Cell division initiation protein (MSMEG_2416), Mycolicibacterium smegmatis

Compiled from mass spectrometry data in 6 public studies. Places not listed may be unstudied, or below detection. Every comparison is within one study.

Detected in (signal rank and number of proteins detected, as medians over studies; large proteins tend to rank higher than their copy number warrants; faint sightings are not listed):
- cultured cells — rank 560 of 2800 (5 studies, 320 to 890)

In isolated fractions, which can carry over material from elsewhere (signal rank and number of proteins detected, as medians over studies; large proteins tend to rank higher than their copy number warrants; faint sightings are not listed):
- cultured cells, soluble fraction — rank 290 of 1600 (1 study)

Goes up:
- heat shock 45 °C for 3 h vs 37 °C, wild type, in Mycolicibacterium smegmatis MC2 155 cultures grown in 7H9 medium: 2.1× (n=3)